**Protein composition of human cerebrospinal fluid from patients with medulloblastoma or hydrocephalus (1 to 341 of 1023)**

Cerebrospinal fluid was collected from patients with medulloblastoma, a malignant embryonal tumour of the cerebellum, and from patients with hydrocephalus, who served as non-tumour controls. Whole, unfractionated fluid rather than its extracellular vesicles was digested with trypsin, and the peptides were fractionated and measured by label-free mass spectrometry. Both patient groups are combined here, so the list describes cerebrospinal fluid in general rather than either condition.

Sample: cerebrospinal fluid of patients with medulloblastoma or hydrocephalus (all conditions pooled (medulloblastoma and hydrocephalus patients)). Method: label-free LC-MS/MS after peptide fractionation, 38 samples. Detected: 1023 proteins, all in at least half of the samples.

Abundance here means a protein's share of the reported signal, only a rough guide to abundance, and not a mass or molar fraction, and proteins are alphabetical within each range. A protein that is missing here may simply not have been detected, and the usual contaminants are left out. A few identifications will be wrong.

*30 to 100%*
gene_name	accession	name
ALB	P02768	Albumin

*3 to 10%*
gene	protein_id	description
TF	P02787	Serotransferrin
TTR	P02766	Transthyretin

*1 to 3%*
gene	accession	name
A2M	P01023	Alpha-2-macroglobulin
APOE	P02649	Apolipoprotein E
C3	P01024	Complement C3
C4B	P0C0L5	Complement C4-B
CLU	P10909	Clusterin
CST3	P01034	Cystatin-C
HBB	P68871	Hemoglobin subunit beta
HPX	P02790	Hemopexin
IGHG1	P01857	Immunoglobulin heavy constant gamma 1
PTGDS	P41222	Prostaglandin-H2 D-isomerase
SERPINA1	P01009	Alpha-1-antitrypsin
SERPINF1	P36955	Pigment epithelium-derived factor

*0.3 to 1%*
symbol	protein_id	description
AGT	P01019	Angiotensinogen
APLP1	P51693	Amyloid beta precursor like protein 1
APOA1	P02647	Apolipoprotein A-I
B2M	P61769	Beta-2-microglobulin
CP	P00450	Ceruloplasmin
ENPP2	Q13822	Autotaxin
FN1	P02751	Fibronectin
GC	P02774	Vitamin D-binding protein
GSN	P06396	Gelsolin
HBA1	P69905	Hemoglobin subunit alpha
IGFBP7	Q16270	Insulin-like growth factor-binding protein 7
IGKC	P01834	Immunoglobulin kappa constant
LGALS3BP	Q08380	Galectin-3-binding protein
SERPINA3	P01011	Alpha-1-antichymotrypsin
SERPINC1	P01008	Antithrombin-III

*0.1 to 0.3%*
gene_name	accession	protein
A1BG	P04217	Alpha-1B-glycoprotein
ACTG1	P63261	Actin, cytoplasmic 2
AHSG	P02765	Alpha-2-HS-glycoprotein
APOA2	P02652	Apolipoprotein A-II
APOA4	P06727	Apolipoprotein A-IV
APOD	P05090	Apolipoprotein D
APP	P05067	Amyloid-beta precursor protein
B4GAT1	O43505	Beta-1,4-glucuronyltransferase 1
BCAN	Q96GW7	Brevican core protein
CFB	P00751	Complement factor B
CHL1	O00533	Neural cell adhesion molecule L1-like protein
CLSTN1	O94985	Calsyntenin-1
CTSD	P07339	Cathepsin D
DKK3	Q9UBP4	Dickkopf-related protein 3
EFEMP1	Q12805	EGF-containing fibulin-like extracellular matrix protein 1
FBLN1	P23142	Fibulin-1
HP	P00738	Haptoglobin
IGHA1	P01876	Immunoglobulin heavy constant alpha 1
IGHG2	P01859	Immunoglobulin heavy constant gamma 2
IGHG3	P01860	Immunoglobulin heavy constant gamma 3
IGLL5/IGLC1	B9A064	Immunoglobulin lambda-like polypeptide 5
KLK6	Q92876	Kallikrein-6
KNG1	P01042	Kininogen-1
ORM1	P02763	Alpha-1-acid glycoprotein 1
PLG	P00747	Plasminogen
PLTP	P55058	Phospholipid transfer protein
SERPINF2	P08697	Alpha-2-antiplasmin
SERPING1	P05155	Plasma protease C1 inhibitor
SOD3	P08294	Extracellular superoxide dismutase [Cu-Zn]
SPARC	P09486	SPARC
SPARCL1	Q14515	SPARC-like protein 1
TXNRD1	Q16881	Thioredoxin reductase 1, cytoplasmic
VTN	P04004	Vitronectin

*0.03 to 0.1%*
gene	accession	name
AFM	P43652	Afamin
ALDOA	P04075	Fructose-bisphosphate aldolase A
AMBP	P02760	Protein AMBP
APOB	P04114	Apolipoprotein B-100
APOH	P02749	Beta-2-glycoprotein 1
AZGP1	P25311	Zinc-alpha-2-glycoprotein
C1R	P00736	Complement C1r subcomponent
C1S	P09871	Complement C1s subcomponent
C4A	P0C0L4	Complement C4-A
C7	P10643	Complement component C7
C9	P02748	Complement component C9
CD14	P08571	Monocyte differentiation antigen CD14
CFH	P08603	Complement factor H
CHGA	P10645	Chromogranin-A
CHGB	P05060	Secretogranin-1
CHI3L1	P36222	Chitinase-3-like protein 1
CLEC3B	P05452	Tetranectin
CNDP1	Q96KN2	Beta-Ala-His dipeptidase
CNTN1	Q12860	Contactin-1
CNTN2	Q02246	Contactin-2
COL6A1	P12109	Collagen alpha-1(VI) chain
CPE	P16870	Carboxypeptidase E
CRTAC1	Q9NQ79	Cartilage acidic protein 1
F2	P00734	Prothrombin
F5	P12259	Coagulation factor V
FAM3C	Q92520	Protein FAM3C
FCGBP	Q9Y6R7	IgGFc-binding protein
FGA	P02671	Fibrinogen alpha chain
FGB	P02675	Fibrinogen beta chain
FGG	P02679	Fibrinogen gamma chain
HRG	P04196	Histidine-rich glycoprotein
HSPG2	P98160	Basement membrane-specific heparan sulfate proteoglycan core protein
IGFBP2	P18065	Insulin-like growth factor-binding protein 2
IGHG4	P01861	Immunoglobulin heavy constant gamma 4
IGHM	P01871	Immunoglobulin heavy constant mu
IGHV3-72	A0A0B4J1Y9	Immunoglobulin heavy variable 3-72
IGKC	A0A087WYL9	
IGKV3-20	P01619	Immunoglobulin kappa variable 3-20
IGLC2	P0DOY2	Immunoglobulin lambda constant 2
ITIH2	P19823	Inter-alpha-trypsin inhibitor heavy chain H2
ITIH4	B7ZKJ8	ITIH4 protein
LDHB	P07195	L-lactate dehydrogenase B chain
LRG1	P02750	Leucine-rich alpha-2-glycoprotein
LSAMP	Q13449	Limbic system-associated membrane protein
LTF	P02788	Lactotransferrin
NCAM1	P13591	Neural cell adhesion molecule 1
NCAN	O14594	Neurocan core protein
NELL2	Q99435	Protein kinase C-binding protein NELL2
NPC2	P61916	NPC intracellular cholesterol transporter 2
NRCAM	Q92823	Neuronal cell adhesion molecule
ORM2	P19652	Alpha-1-acid glycoprotein 2
PCSK1N	Q9UHG2	ProSAAS
PEBP1	P30086	Phosphatidylethanolamine-binding protein 1
PIBF1	Q8WXW3	Progesterone-induced-blocking factor 1
PKM	P14618	Pyruvate kinase PKM
PROS1	P07225	Vitamin K-dependent protein S
PSAP	P07602	Prosaposin
PTPRZ1	P23471	Receptor-type tyrosine-protein phosphatase zeta
RNASE1	P07998	Ribonuclease pancreatic
SCG3	Q8WXD2	Secretogranin-3
SCUBE2	Q9NQ36	Signal peptide, CUB and EGF-like domain-containing protein 2
SERPIND1	P05546	Heparin cofactor 2
SPP1	P10451	Osteopontin
TUBA1B	P68363	Tubulin alpha-1B chain
TUBB4B	P68371	Tubulin beta-4B chain
UBB	B4DV12	Ubiquitin-60S ribosomal protein L40
WFIKKN2	Q8TEU8	WAP, Kazal, immunoglobulin, Kunitz and NTR domain-containing protein 2

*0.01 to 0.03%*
gene	accession	description
ABHD12B	Q7Z5M8	Protein ABHD12B
APLP2	Q06481	Amyloid beta precursor like protein 2
ATP1A1	P05023	Sodium/potassium-transporting ATPase subunit alpha-1
BTD	P43251	Biotinidase
C1QA	P02745	Complement C1q subcomponent subunit A
C1QB	P02746	Complement C1q subcomponent subunit B
C1QC	P02747	Complement C1q subcomponent subunit C
C5	P01031	Complement C5
C8G	P07360	Complement component C8 gamma chain
CA1	P00915	Carbonic anhydrase 1
CACNA2D1	P54289	Voltage-dependent calcium channel subunit alpha-2/delta-1
CADM4	Q8NFZ8	Cell adhesion molecule 4
CALR	P27797	Calreticulin
CDH2	P19022	Cadherin-2
CFI	P05156	Complement factor I
CKB	P12277	Creatine kinase B-type
COL18A1	P39060	Collagen alpha-1(XVIII) chain
CPB2	Q96IY4	Carboxypeptidase B2
CPVL	Q9H3G5	Probable serine carboxypeptidase CPVL
CSF1R	P07333	Macrophage colony-stimulating factor 1 receptor
DAG1	Q14118	Dystroglycan 1
DPYSL2	Q16555	Dihydropyrimidinase-related protein 2
ECM1	Q16610	Extracellular matrix protein 1
ENO1	P06733	Alpha-enolase
EPHA4	P54764	Ephrin type-A receptor 4
FLNB	O75369	Filamin-B
FSTL1	Q12841	Follistatin-related protein 1
GAPDH	P04406	Glyceraldehyde-3-phosphate dehydrogenase
GBP4	Q96PP9	Guanylate-binding protein 4
GFAP	P14136	Glial fibrillary acidic protein
GM2A	P17900	Ganglioside GM2 activator
GOT1	P17174	Aspartate aminotransferase, cytoplasmic
HBD	P02042	Hemoglobin subunit delta
HBG1	P69891	Hemoglobin subunit gamma-1
HSPA8	P11142	Heat shock cognate 71 kDa protein
IGFBP6	P24592	Insulin-like growth factor-binding protein 6
IGKV1-5	P01602	Immunoglobulin kappa variable 1-5
IGKV2D-29	A0A075B6S2	Immunoglobulin kappa variable 2D-29
IGKV4-1	P06312	Immunoglobulin kappa variable 4-1
IGLV3-25	P01717	Immunoglobulin lambda variable 3-25
ITIH1	P19827	Inter-alpha-trypsin inhibitor heavy chain H1
LUM	P51884	Lumican
MAN1A1	P33908	Mannosyl-oligosaccharide 1,2-alpha-mannosidase IA
MBP	P02686	Myelin basic protein
MDH1	P40925	Malate dehydrogenase, cytoplasmic
NCAM2	O15394	Neural cell adhesion molecule 2
NEO1	Q92859	Neogenin
NFASC	O94856	Neurofascin
NPTX1	Q15818	Neuronal pentraxin-1
NPTXR	O95502	Neuronal pentraxin receptor
NRXN1	Q9ULB1	Neurexin-1
NRXN2	Q9P2S2	Neurexin-2
NTM	Q9P121	Neurotrimin
NUCB1	Q02818	Nucleobindin-1
OGN	P20774	Mimecan
PAM	P19021	Peptidyl-glycine alpha-amidating monooxygenase
PCOLCE	Q15113	Procollagen C-endopeptidase enhancer 1
PGK1	P00558	Phosphoglycerate kinase 1
PGLYRP2	Q96PD5	N-acetylmuramoyl-L-alanine amidase
PLXDC2	Q6UX71	Plexin domain-containing protein 2
PON1	P27169	Serum paraoxonase/arylesterase 1
PPIA	P62937	Peptidyl-prolyl cis-trans isomerase A
PRCP	P42785	Lysosomal Pro-X carboxypeptidase
PRDX2	P32119	Peroxiredoxin-2
PRNP	P04156	Major prion protein
QSOX1	O00391	Sulfhydryl oxidase 1
RARRES2	Q99969	Retinoic acid receptor responder protein 2
RBP4	P02753	Retinol-binding protein 4
SAA4	P35542	Serum amyloid A-4 protein
SCG2	P13521	Secretogranin-2
SEMA7A	O75326	Semaphorin-7A
SERPINA4	P29622	Kallistatin
SERPINA6	P08185	Corticosteroid-binding globulin
SERPINA7	P05543	Thyroxine-binding globulin
SERPINI1	Q99574	Neuroserpin
SEZ6	Q53EL9	Seizure protein 6 homolog
SEZ6L	Q9BYH1	Seizure 6-like protein
SIRPA/SIRPB1	P78324	Tyrosine-protein phosphatase non-receptor type substrate 1
SLC5A5	Q92911	Sodium/iodide cotransporter
SOD1	P00441	Superoxide dismutase [Cu-Zn]
TGFBI	Q15582	Transforming growth factor-beta-induced protein ig-h3
TIMP1	P01033	Metalloproteinase inhibitor 1
TNC	P24821	Tenascin
TPI1	P60174	Triosephosphate isomerase
TUBB2A	Q13885	Tubulin beta-2A chain
VGF	O15240	Neurosecretory protein VGF
YWHAZ	P63104	14-3-3 protein zeta/delta

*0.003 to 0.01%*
symbol	accession	protein_name
A0A087X0N5	A0A087X0N5	
ACTA1/ACTC1/ACTG2/…	P68133	Actin, alpha skeletal muscle
AGA	P20933	N(4)-(beta-N-acetylglucosaminyl)-L-asparaginase
AGRN	O00468	Agrin
ALDOC	P09972	Fructose-bisphosphate aldolase C
ARHGDIA	P52565	Rho GDP-dissociation inhibitor 1
ATP6AP1	Q15904	V-type proton ATPase subunit S1
ATRN	O75882	Attractin
BASP1	P80723	Brain acid soluble protein 1
BLVRB	P30043	Flavin reductase (NADPH)
C1QTNF5	Q9BXJ0	Complement C1q tumor necrosis factor-related protein 5
C6	P13671	Complement component C6
C8A	P07357	Complement component C8 alpha chain
C8B	P07358	Complement component C8 beta chain
CA2	P00918	Carbonic anhydrase 2
CADM1	Q9BY67	Cell adhesion molecule 1
CADM3	Q8N126	Cell adhesion molecule 3
CALM2	E7EMB3	Calmodulin
CD44	P16070	CD44 antigen
CD59	P13987	CD59 glycoprotein
CD9	P21926	CD9 antigen
CDH13	P55290	Cadherin-13
CFD	P00746	Complement factor D
CFHR1	Q03591	Complement factor H-related protein 1
CHIT1	Q13231	Chitotriosidase-1
CLSTN3	Q9BQT9	Calsyntenin-3
COL1A1	P02452	Collagen alpha-1(I) chain
COL1A2	P08123	Collagen alpha-2(I) chain
COL6A6	A6NMZ7	Collagen alpha-6(VI) chain
COTL1	Q14019	Coactosin-like protein
CPQ	Q9Y646	Carboxypeptidase Q
CTSZ	Q9UBR2	Cathepsin Z
DDR1	Q08345	Epithelial discoidin domain-containing receptor 1
DPP7	Q9UHL4	Dipeptidyl peptidase 2
ENO2	P09104	Gamma-enolase
EXTL3	O43909	Exostosin-like 3
F12	P00748	Coagulation factor XII
FUCA2	Q9BTY2	Plasma alpha-L-fucosidase
GAP43	P17677	Neuromodulin
GDA	Q9Y2T3	Guanine deaminase
GDI1	P31150	Rab GDP dissociation inhibitor alpha
GGH	Q92820	Gamma-glutamyl hydrolase
GOLM1	Q8NBJ4	Golgi membrane protein 1
GPX3	P22352	Glutathione peroxidase 3
H2BC13/H2BC14/H2BC15/…	Q99880	Histone H2B type 1-L
H4C1	P62805	Histone H4
HEXA	P06865	Beta-hexosaminidase subunit alpha
HEXB	P07686	Beta-hexosaminidase subunit beta
HSP90AA1	P07900	Heat shock protein HSP 90-alpha
HSPA5	P11021	Endoplasmic reticulum chaperone BiP
HYOU1	Q9Y4L1	Hypoxia up-regulated protein 1
IGF2	P01344	Insulin-like growth factor 2
IGFALS	P35858	Insulin-like growth factor-binding protein complex acid labile subunit
IGFBP4	P22692	Insulin-like growth factor-binding protein 4
IGFBP5	P24593	Insulin-like growth factor-binding protein 5
IGHG1	A0A087WYE1	
IGHV3-23	P01764	Immunoglobulin heavy variable 3-23
IGHV3-33	P01772	Immunoglobulin heavy variable 3-33
IGHV3-53	P01767	Immunoglobulin heavy variable 3-53
IGKV2-28/IGKV2D-28	A0A075B6P5	Immunoglobulin kappa variable 2-28
IGLV3-19	P01714	Immunoglobulin lambda variable 3-19
IGSF8	Q969P0	Immunoglobulin superfamily member 8
ITIH5	Q86UX2	Inter-alpha-trypsin inhibitor heavy chain H5
KIF5C/KIF5A	O60282	Kinesin heavy chain isoform 5C
KLKB1	P03952	Plasma kallikrein
LAMP2	P13473	Lysosome-associated membrane glycoprotein 2
LDHA	P00338	L-lactate dehydrogenase A chain
LY6H	O94772	Lymphocyte antigen 6H
LYNX1	G3V0Z9	Ly-6/neurotoxin-like protein 1
LYZ	P61626	Lysozyme C
MAN2A2	P49641	Alpha-mannosidase 2x
MAP1A	P78559	Microtubule-associated protein 1A
MAP1B	P46821	Microtubule-associated protein 1B
MASP1	P48740	Mannan-binding lectin serine protease 1
MEGF8	Q7Z7M0	Multiple epidermal growth factor-like domains protein 8
MMP2	P08253	72 kDa type IV collagenase
MOG	Q16653	Myelin-oligodendrocyte glycoprotein
MSN	P26038	Moesin
NBL1	P41271	Neuroblastoma suppressor of tumorigenicity 1
NEGR1	Q7Z3B1	Neuronal growth regulator 1
NPEPPS	P55786	Puromycin-sensitive aminopeptidase
NPTX2	P47972	Neuronal pentraxin-2
NRXN3	Q9Y4C0	Neurexin-3
OLFM1	Q99784	Noelin
OMG	P23515	Oligodendrocyte-myelin glycoprotein
OPCML	Q14982	Opioid-binding protein/cell adhesion molecule
PAPLN	O95428	Papilin
PARK7	Q99497	Parkinson disease protein 7
PENK	P01210	Proenkephalin-A
PGAM1	P18669	Phosphoglycerate mutase 1
PIK3IP1	Q96FE7	Phosphoinositide-3-kinase-interacting protein 1
PLP1	P60201	Myelin proteolipid protein
PMFBP1	Q8TBY8	Polyamine-modulated factor 1-binding protein 1
PPIB	P23284	Peptidyl-prolyl cis-trans isomerase B
PRDX1	Q06830	Peroxiredoxin-1
PRDX6	P30041	Peroxiredoxin-6
PTMS	P20962	Parathymosin
PTPRD	P23468	Receptor-type tyrosine-protein phosphatase delta
PTPRF	P10586	Receptor-type tyrosine-protein phosphatase F
PTPRS	Q13332	Receptor-type tyrosine-protein phosphatase S
RELN	P78509	Reelin
RNASET2	O00584	Ribonuclease T2
SELENBP1	Q13228	Methanethiol oxidase
SERPINA5	P05154	Plasma serine protease inhibitor
SEZ6L2	Q6UXD5	Seizure 6-like protein 2
SH3GLB2	Q9NR46	Endophilin-B2
SIAE	Q9HAT2	Sialate O-acetylesterase
SLIT1	O75093	Slit homolog 1 protein
SMOC1	Q9H4F8	SPARC-related modular calcium-binding protein 1
SPEN	Q96T58	Msx2-interacting protein
SPOCK2	Q92563	Testican-2
SPON1	Q9HCB6	Spondin-1
TALDO1	P37837	Transaldolase
THY1	P04216	Thy-1 membrane glycoprotein
TIMP2	P16035	Metalloproteinase inhibitor 2
TMEM132A	Q24JP5	Transmembrane protein 132A
TNR	Q92752	Tenascin-R
TPP1	O14773	Tripeptidyl-peptidase 1
VASN	Q6EMK4	Vasorin
VCAN	P13611	Versican core protein
VIM	P08670	Vimentin
VSTM2A	Q8TAG5	V-set and transmembrane domain-containing protein 2A
XPNPEP1	Q9NQW7	Xaa-Pro aminopeptidase 1
YWHAE	P62258	14-3-3 protein epsilon

Albumin leads the list, followed by transferrin and transthyretin, and the brain-enriched proteins prostaglandin-H2 D-isomerase and cystatin-C rank near the top, as is typical of CSF. The neural proteins APLP1, calsyntenin-1, SPARCL1 and kallikrein-6 appear alongside plasma-derived complement factors, immunoglobulins and apolipoproteins. Haemoglobin chains rank high, so some samples probably carried blood from the puncture or from surgery.